## cshB – DEAD-box ATP-dependent RNA helicase CshB in Bacillus subtilis

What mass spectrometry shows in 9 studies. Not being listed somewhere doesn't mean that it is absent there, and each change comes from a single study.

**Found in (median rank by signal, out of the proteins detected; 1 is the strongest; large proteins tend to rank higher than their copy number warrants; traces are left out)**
- spores  #300 of 1500 (2 studies, 240 to 350)
- pellicle biofilm  #450 of 2500 (1 study)
- cultured cells  #380 of 1700 (6 studies, 360 to 410)

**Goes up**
- ymcA deletion vs wild type, late exponential phase — Bacillus subtilis 168 cells grown in LB — 1.9-fold (n=4)
- ymcA deletion vs (p)ppGpp0 parent, late exponential phase — Bacillus subtilis 168 cells grown in LB — 2.2-fold (n=4)

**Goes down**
- transition phase vs late exponential phase, wild type — Bacillus subtilis 168 cells grown in LB — 1.8-fold (n=4)
- transition phase vs late exponential phase, ymcA deletion — Bacillus subtilis 168 cells grown in LB — 1.6-fold (n=4)